A8K5U9 (cDNA FLJ75056, highly similar to Homo sapiens phosphatidylinositol binding clathrin assembly protein (PICALM), mRNA), Homo sapiens

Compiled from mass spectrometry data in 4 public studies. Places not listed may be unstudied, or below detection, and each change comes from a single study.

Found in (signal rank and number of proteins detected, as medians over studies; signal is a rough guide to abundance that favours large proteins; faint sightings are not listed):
blood platelets	#1200 of 4100 (1 study)
craniopharyngioma	#1400 of 5300 (1 study)
T24 cells	#1500 of 5700 (1 study)
T2 cells	#1800 of 4700 (1 study)